## LOC100191453 – NADH dehydrogenase [ubiquinone] iron-sulfur protein 1 mitochondrial in Zea mays [B4F8V5]

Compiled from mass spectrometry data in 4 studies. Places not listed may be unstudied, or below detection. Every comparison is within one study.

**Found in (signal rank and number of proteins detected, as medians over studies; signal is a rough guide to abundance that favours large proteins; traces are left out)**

  root	#480 of 2200 (3 studies, 390 to 640)
  root (Zea mays with Herbaspirillum seropedicae)	#450 of 1000 (1 study)
  leaf	#780 of 1500 (1 study)

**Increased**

  leaves of popcorn maize seedlings of the osmotic-tolerant inbred line 1824-2; PEG osmotic stress vs control in tolerant line: 1.6× (n=3)